Rhizobium favelukesii Multiple sugar-binding periplasmic protein sbpA Sugar-binding protein A (sbpA) [W6RIN7]

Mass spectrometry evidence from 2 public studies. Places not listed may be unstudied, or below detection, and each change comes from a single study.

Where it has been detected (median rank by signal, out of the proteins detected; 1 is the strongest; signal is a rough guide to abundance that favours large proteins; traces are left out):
cultured cells  rank 3 of 3300 (1 study)

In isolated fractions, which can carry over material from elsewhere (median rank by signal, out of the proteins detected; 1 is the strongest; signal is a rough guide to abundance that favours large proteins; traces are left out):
cultured cells, culture medium  rank 1 of 1000 (1 study)
cultured cells, cytosol  rank 7 of 1800 (1 study)